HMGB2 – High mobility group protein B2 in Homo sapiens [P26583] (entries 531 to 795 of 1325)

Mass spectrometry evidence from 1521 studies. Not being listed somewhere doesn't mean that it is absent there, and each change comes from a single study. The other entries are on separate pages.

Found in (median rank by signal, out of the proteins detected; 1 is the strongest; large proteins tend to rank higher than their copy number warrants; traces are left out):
glioblastoma cells: no. 1100 of 6800 (4 studies, 140 to 6000)
dental plaque (microbial community with Homo sapiens): no. 640 of 2500 (1 study)
MRC-5 cells (Homo sapiens with Simian adenovirus Y25 with Severe acute respiratory syndrome coronavirus 2): no. 1000 of 5900 (1 study)
iPSC-derived neurons: no. 1100 of 6800 (6 studies, 42 to 2100)
triple-negative breast cancer cells: no. 620 of 2300 (1 study)
MEL202 R625G-DEG cells: no. 1200 of 7900 (1 study)
differentiated neural progenitor cells: no. 1000 of 5900 (1 study)
KURAMOCHI cells: no. 940 of 5100 (1 study)
jejunal enteroids: no. 1100 of 6700 (1 study)
liver endothelial cells: no. 1200 of 8400 (1 study)
sperm: no. 940 of 5000 (3 studies, 580 to 3200)
naive pluripotent stem cells: no. 870 of 4300 (1 study)
lung endothelial cells: no. 1200 of 8500 (1 study)
muscle-tendon tissue: no. 730 of 3000 (1 study)
hepatic progenitor cells: no. 780 of 3400 (1 study)
TT cells: no. 1200 of 8100 (1 study)
SUM159PT cells: no. 1000 of 5600 (5 studies, 220 to 2300)
RPE1 cells: no. 750 of 3000 (5 studies, 320 to 1400)
temporal artery: no. 880 of 4200 (1 study)
thyroid gland: no. 850 of 4000 (3 studies, 830 to 1100)
KCNR cells: no. 1300 of 8700 (1 study)
A549 cells: no. 1100 of 6200 (30 studies, middle half 670 to 1400)
iPSC-derived astrocytes (Homo sapiens with JC polyomavirus): no. 1200 of 7600 (1 study)
CFPAC-1 cells: no. 640 of 2200 (2 studies, 420 to 870)
SK-MEL-28 cells: no. 1200 of 7000 (2 studies, 550 to 1800)
epidermis: no. 680 of 2400 (2 studies, 290 to 1100)
HPAC cells: no. 680 of 2400 (3 studies, 230 to 950)
terminal ileum: no. 540 of 1500 (1 study)
3D intestinal model (Homo sapiens with Entamoeba histolytica): no. 490 of 1200 (1 study)
occipital artery: no. 910 of 4200 (1 study)
right atrium: no. 1000 of 5200 (2 studies, 900 to 1100)
THP-1 macrophages (Homo sapiens with Vaccinia virus): no. 1200 of 7200 (1 study)
paraganglioma: no. 840 of 3500 (1 study)
MCF7 and T47D cells: no. 1200 of 7400 (1 study)
mitral valve: no. 780 of 3000 (1 study)
HGEK-16 gingival keratinocytes (Homo sapiens with Aggregatibacter aphrophilus): no. 830 of 3300 (1 study)
esophagus: no. 840 of 3400 (5 studies, 340 to 1300)
fibroblasts (Homo sapiens with Murine respirovirus): no. 1200 of 7300 (1 study)
tumor: no. 1100 of 6200 (1 study)
HFFF2 cells: no. 1200 of 6700 (1 study)
1BR3-hTERT cells: no. 1300 of 7400 (1 study)
nasal secretions: no. 540 of 1400 (1 study)
SF188 cells: no. 770 of 2800 (1 study)
colon submucosa/wall: no. 800 of 3000 (1 study)
BT-474 cells: no. 1100 of 5800 (4 studies, 260 to 2300)
MFM223 and MDA-MB-231 cells: no. 1200 of 6900 (1 study)
glomeruli: no. 910 of 3800 (2 studies, 810 to 1000)
HFFF-TERT fibroblasts: no. 1200 of 6900 (2 studies, 1000 to 1400)
prostate tumor xenograft: no. 570 of 1500 (1 study)
143B cells: no. 990 of 4500 (1 study)
saliva: no. 420 of 820 (5 studies, 300 to 540)
HGEK-16 gingival keratinocytes (Homo sapiens with Aggregatibacter aphrophilus with Aggregatibacter actinomycetemcomitans): no. 850 of 3300 (1 study)
cerebellum: no. 910 of 3700 (4 studies, 640 to 1200)
HGEK-16 gingival keratinocytes (Homo sapiens with Aggregatibacter actinomycetemcomitans): no. 860 of 3300 (1 study)
intracellular in epithelial cells (Pseudomonas aeruginosa with Homo sapiens): no. 970 of 4200 (1 study)
A-498 cells: no. 1100 of 5300 (2 studies, 810 to 1400)
stratum corneum: no. 900 of 3500 (1 study)
intestinal organoid monolayers (Homo sapiens with microbial community): no. 1200 of 6300 (1 study)
SCC13 cells: no. 1000 of 4400 (1 study)
upper respiratory tract swabs (Homo sapiens with Severe acute respiratory syndrome coronavirus 2): no. 540 of 1200 (1 study)
OE19 cells: no. 880 of 3200 (1 study)
anterior lens capsule: no. 1200 of 5500 (1 study)
A549 cells (Homo sapiens with Influenza B virus): no. 1100 of 5300 (1 study)
MelJuSo cells: no. 1100 of 5000 (2 studies, 550 to 1700)
2-cell embryo: no. 1200 of 6100 (1 study)
HBEC3-KT cells: no. 1100 of 4600 (1 study)
H4 neuroglioma cells: no. 930 of 3500 (1 study)
BPH1 cells: no. 630 of 1600 (1 study)
Huh-7 Lunet cells: no. 830 of 2700 (1 study)
JHOC-5 cells: no. 1300 of 6900 (2 studies, 1200 to 1400)
RD cells (Homo sapiens with Enterovirus A71): no. 810 of 2600 (1 study)
skin: no. 900 of 3200 (12 studies, middle half 550 to 1400)
adipose-derived stem cells: no. 880 of 3100 (1 study)
U-87 MG cells: no. 1100 of 5200 (4 studies, 810 to 1500)
NCI-H23 cells: no. 1200 of 5400 (2 studies, 770 to 1600)
cervical squamous cell carcinoma cells: no. 1300 of 6300 (1 study)
fibroblasts (Homo sapiens with Human betaherpesvirus 5): no. 1300 of 6900 (1 study)
HFFF-TERT fibroblasts (Homo sapiens with Vaccinia virus): no. 1300 of 6900 (2 studies, 1000 to 1700)
dermal fibroblasts: no. 1200 of 5300 (10 studies, middle half 1100 to 1400)
MAST109 cells: no. 1500 of 8700 (1 study)
ileal surface epithelium: no. 530 of 1100 (1 study)
iPSC-derived cortical neurons: no. 1200 of 5500 (2 studies, 160 to 2200)
alveolar type 2 epithelial cells: no. 830 of 2600 (1 study)
HFE cells: no. 670 of 1700 (1 study)
kidney cortex: no. 920 of 3100 (3 studies, 190 to 1300)
PC-3 and PC-3M cells: no. 840 of 2600 (1 study)
trophoblast stem cells: no. 1200 of 5200 (2 studies, 970 to 1400)
OKF6/TERT1 cells: no. 1100 of 4100 (1 study)
olfactory bulb: no. 950 of 3300 (1 study)
MCF7-TR cells: no. 590 of 1300 (1 study)
MO3.13 cells: no. 680 of 1700 (3 studies, 450 to 910)
SU.86.86 cells: no. 1500 of 7900 (1 study)
colon mucosa: no. 1000 of 3700 (4 studies, 310 to 2500)
HFFF2 cells (Homo sapiens with Human betaherpesvirus 5): no. 1400 of 6800 (1 study)
thoracic aorta: no. 1400 of 6800 (1 study)
glioblastoma primary cells: no. 940 of 3200 (1 study)
exocrine pancreas: no. 1300 of 5800 (2 studies, 1100 to 1500)
NCM460 cells: no. 620 of 1300 (1 study)
cancer-associated fibroblasts: no. 1400 of 6700 (2 studies, 710 to 2000)
CaOV3 cells: no. 1200 of 5000 (1 study)
circulating osteoprogenitor cells: no. 900 of 2900 (1 study)
epithelial cells: no. 900 of 2900 (1 study)
high-grade glioma: no. 990 of 3500 (2 studies, 550 to 1400)
JSQ-3 cells: no. 960 of 3300 (1 study)
fibroblasts: no. 1300 of 5700 (6 studies, 870 to 1900)
pancreatic islets: no. 1200 of 4700 (3 studies, 720 to 1900)
cholangiocytes: no. 1500 of 7500 (1 study)
gastric tumor tissue immune cells: no. 690 of 1600 (1 study)
HCC38 cells: no. 530 of 960 (1 study)
HUVEC-CS cells: no. 1300 of 5900 (1 study)
blood: no. 1000 of 3400 (1 study)
soleus muscle: no. 1200 of 4700 (2 studies, 880 to 1500)
stem cell-derived cerebral organoids: no. 1300 of 5600 (1 study)
ABC-1 cells: no. 1000 of 3300 (1 study)
WM239A cells: no. 1500 of 7200 (1 study)
cardiac endothelial cells: no. 1600 of 8400 (1 study)
cerebellar white matter: no. 530 of 890 (1 study)
endothelial cells: no. 1200 of 4300 (1 study)
N/TERT keratinocytes: no. 1200 of 4700 (1 study)
HFF-1 cells (Homo sapiens with Human betaherpesvirus 5): no. 1300 of 5100 (1 study)
tumor-associated macrophages: no. 1200 of 4700 (2 studies, 680 to 1800)
pancreatic neuroendocrine neoplasm: no. 1500 of 7000 (1 study)
duodenum: no. 700 of 1500 (1 study)
mesenchymal stem cells: no. 1400 of 6300 (3 studies, 440 to 2100)
intervertebral disc (Homo sapiens with Mycobacterium tuberculosis): no. 680 of 1400 (1 study)
HFFF-TERT fibroblasts (Homo sapiens with Human betaherpesvirus 5): no. 1500 of 7000 (2 studies, 850 to 2200)
NB1 cells: no. 1700 of 8300 (2 studies, 470 to 2900)
hTERT-BJ-5ta fibroblasts: no. 890 of 2300 (1 study)
ovarian carcinoma: no. 1200 of 4400 (1 study)
SUIT-2.028 cells: no. 780 of 1700 (1 study)
renal proximal tubular epithelial cells (Homo sapiens with BK polyomavirus): no. 1600 of 7500 (1 study)
breast: no. 1400 of 5900 (3 studies, 600 to 3500)
infrarenal aorta: no. 910 of 2300 (1 study)
renal proximal tubular epithelial cells: no. 1600 of 7500 (1 study)
PEO1 cells: no. 1500 of 6300 (1 study)
pancreatic ductal adenocarcinoma cells: no. 710 of 1400 (1 study)
left ventricle: no. 1300 of 5000 (5 studies, 750 to 2000)
coronary artery endothelial cells: no. 1300 of 4700 (3 studies, 920 to 2700)
left atrium: no. 1400 of 5300 (1 study)
glioblastoma tumor: no. 1100 of 3100 (1 study)
iPSC-derived macrophages: no. 1400 of 5300 (3 studies, 1000 to 3300)
SCaBER cells: no. 1400 of 5400 (1 study)
bone marrow mesenchymal progenitor cells: no. 1100 of 3500 (1 study)
osteoblasts: no. 1600 of 7100 (1 study)
cortical neurons: no. 900 of 2200 (1 study)
iPSC-derived skeletal muscle cells: no. 670 of 1200 (1 study)
myoblasts: no. 1000 of 2700 (2 studies, 400 to 1600)
UPMD2 cells: no. 1100 of 3200 (1 study)
pancreas: no. 1200 of 3600 (6 studies, 430 to 2400)
HCCLM3 cells: no. 1500 of 5800 (1 study)
Hs 766T cells: no. 970 of 2400 (2 studies, 860 to 1100)
glomerulus: no. 1000 of 2700 (2 studies, 1000 to 1100)
hepatocyte-like cells: no. 1100 of 3300 (1 study)
tumor pericytes: no. 1500 of 5600 (1 study)
A549 cells (Homo sapiens with Human adenovirus C serotype 5): no. 1500 of 5600 (1 study)
nasal epithelium ALI culture (Homo sapiens with Severe acute respiratory syndrome coronavirus 2): no. 1300 of 4300 (1 study)
internal thoracic artery endothelial cells: no. 1100 of 3000 (1 study)
skin fibroblasts: no. 1300 of 4100 (9 studies, middle half 870 to 1700)
meningioma: no. 940 of 2100 (1 study)
visceral adipose tissue: no. 970 of 2300 (3 studies, 850 to 1200)
OVSAHO cells: no. 1400 of 5000 (1 study)
nasal epithelium ALI culture: no. 1300 of 4300 (1 study)
MNT-1 cells: no. 1600 of 5800 (2 studies, 1300 to 1800)
H292 cells: no. 840 of 1700 (1 study)
intestinal epithelial cell monolayers: no. 1500 of 5500 (1 study)
cytotrophoblast progenitor cells: no. 1100 of 2900 (1 study)
CuFi-5 cells: no. 1300 of 3700 (1 study)
proximal tubular epithelial cells: no. 1700 of 6400 (1 study)
Patu-T cells: no. 1100 of 2800 (1 study)
synovial membrane: no. 1800 of 7000 (1 study)
WI-38 cells: no. 1100 of 2500 (1 study)
lymphoblastoid cells: no. 1300 of 3600 (2 studies, 1100 to 1500)
gingival fibroblasts (Homo sapiens with Human alphaherpesvirus 1): no. 1500 of 5200 (1 study)
OE33 cells: no. 1400 of 4600 (2 studies, 840 to 2100)
macrophages: no. 1300 of 3900 (1 study)
UPMM2 cells: no. 1200 of 3000 (1 study)
meibomian gland carcinoma cells: no. 1300 of 3800 (1 study)
mesangial cells: no. 1800 of 6800 (1 study)
exocrine pancreas parenchyma: no. 1100 of 2500 (1 study)
appendix: no. 980 of 2000 (1 study)
cerebellar cortex: no. 740 of 1100 (2 studies, 460 to 1000)
brain: no. 1600 of 5100 (3 studies, 800 to 2500)
H1792 cells: no. 1200 of 2900 (1 study)
cartilage chondrocytes: no. 1200 of 3100 (1 study)
urothelial cells (Homo sapiens with BK polyomavirus): no. 1900 of 7500 (1 study)
LN-229 cells: no. 990 of 2000 (2 studies, 590 to 1400)
cerebral cortex: no. 1500 of 4600 (4 studies, 510 to 1800)
bronchial epithelial cells: no. 1500 of 4600 (2 studies, 1200 to 1800)
adrenal gland: no. 1800 of 6300 (3 studies, 600 to 4100)
bone marrow mesenchymal stem cells: no. 1700 of 5500 (2 studies, 1300 to 2100)
urinary bladder: no. 1500 of 4600 (1 study)
type 1 skeletal muscle fibers: no. 990 of 1900 (1 study)
rectal cancer: no. 1400 of 4000 (1 study)
air-liquid interface bronchial epithelial cultures (Homo sapiens with Rhinovirus C): no. 1000 of 1900 (1 study)
liver: no. 1600 of 4800 (16 studies, middle half 1400 to 2000)
tear fluid: no. 1200 of 2800 (4 studies, 640 to 2100)
dermal microvascular endothelial cells: no. 1900 of 6700 (2 studies, 530 to 3200)
LM3 cells: no. 1700 of 5300 (1 study)
pancreatic stroma: no. 1000 of 2000 (1 study)
urine: no. 1100 of 2300 (2 studies, 900 to 1300)
heart: no. 1200 of 2800 (5 studies, 670 to 2000)
iPSC-derived retinal pigment epithelium: no. 2000 of 7600 (1 study)
Mast97 cells: no. 2200 of 8700 (1 study)
CHME3 cells: no. 1400 of 3800 (1 study)
MDA-MB-231-LM2 cells: no. 1700 of 5600 (1 study)
granulosa cells: no. 1500 of 4000 (4 studies, 950 to 1800)
skin organoid epidermis: no. 2000 of 7100 (1 study)
blood outgrowth endothelial cells: no. 2100 of 8300 (1 study)
KYSE-270 cells: no. 2100 of 8300 (1 study)
urothelial cells: no. 2000 of 7500 (1 study)
SNU-423 cells: no. 1900 of 6600 (1 study)
small airway: no. 1200 of 2600 (1 study)
heart left ventricle: no. 1800 of 5500 (3 studies, 1000 to 1800)
prostate: no. 1600 of 4700 (2 studies, 1400 to 1800)
skeletal muscle: no. 1300 of 2800 (10 studies, middle half 900 to 1500)
trigeminal ganglion: no. 1200 of 2300 (1 study)
gingiva: no. 920 of 1400 (1 study)
intervertebral disc: no. 900 of 1400 (1 study)
RMG-1 cells: no. 1200 of 2500 (1 study)
ocular surface: no. 980 of 1600 (1 study)
fibroblastic foci: no. 1300 of 2700 (1 study)
iPSC-derived astrocytes: no. 2100 of 6900 (3 studies, 510 to 3900)
honeycomb cyst airway: no. 1500 of 3500 (1 study)
UM-UC-3 cells: no. 1600 of 4100 (2 studies, 1500 to 1700)
Hep3B2.1-7 cells: no. 2000 of 6600 (1 study)
gastric tumor stroma: no. 990 of 1500 (1 study)
astrocytes: no. 1600 of 4000 (3 studies, 180 to 2200)
prefrontal cortex: no. 1800 of 5100 (2 studies, 750 to 2800)
UMRC-2 cells: no. 1200 of 2400 (1 study)
bone marrow mesenchymal stromal cells: no. 1900 of 5800 (1 study)
medulla oblongata: no. 1400 of 2900 (1 study)
frontal cortex: no. 1900 of 5500 (2 studies, 1800 to 2000)
fibroblasts (Homo sapiens with human cytomegalovirus): no. 2100 of 6600 (1 study)
right ventricle myocardium: no. 1300 of 2600 (1 study)
CHLA-266 cells: no. 1400 of 2700 (1 study)
lung alveoli: no. 1100 of 1700 (1 study)
anus: no. 1400 of 2600 (1 study)
type 2 skeletal muscle fibers: no. 1200 of 1900 (1 study)
SW1990 cells: no. 2300 of 7000 (1 study)
craniopharyngioma: no. 1600 of 3600 (1 study)
hippocampal graft (Homo sapiens with Mus musculus): no. 2400 of 7600 (1 study)
NCI-H292 cells: no. 1200 of 2000 (1 study)
bronchial epithelial cells (Homo sapiens with Severe acute respiratory syndrome coronavirus 2): no. 2000 of 5400 (1 study)
valve interstitial cells: no. 2400 of 7600 (1 study)
HCA2 fibroblasts: no. 1200 of 2000 (1 study)
NCI-H838 cells: no. 1500 of 3100 (1 study)
brainstem: no. 1700 of 4000 (1 study)
cardiac fibroblasts: no. 1700 of 3900 (1 study)
kidney: no. 1600 of 3200 (5 studies, 680 to 1800)
HepaRG cells: no. 1200 of 2000 (1 study)
meninges: no. 1500 of 2800 (2 studies, 1400 to 1500)
dorsolateral prefrontal cortex: no. 1500 of 2800 (1 study)
olfactory neuroepithelial cells: no. 1500 of 2900 (1 study)
cardiac microtissue: no. 1600 of 3300 (1 study)
bronchial epithelial cells (Homo sapiens with Severe acute respiratory syndrome-related coronavirus): no. 2100 of 5400 (1 study)
myocardium: no. 1500 of 2800 (1 study)
K029A cells: no. 2400 of 6600 (1 study)
H4 cells: no. 2100 of 5100 (1 study)
skeletal muscle fibers: no. 1400 of 2200 (3 studies, 850 to 1400)
myoblasts (Homo sapiens with Zika virus): no. 1700 of 3300 (1 study)
left ventricle myocardium: no. 1500 of 2700 (1 study)
A549-hACE2 cells: no. 2400 of 6700 (1 study)
Purkinje cells: no. 1700 of 3400 (1 study)
A549-hACE2 cells (Homo sapiens with Severe acute respiratory syndrome coronavirus 2): no. 2400 of 6700 (1 study)
differentiated neurons: no. 1700 of 3200 (1 study)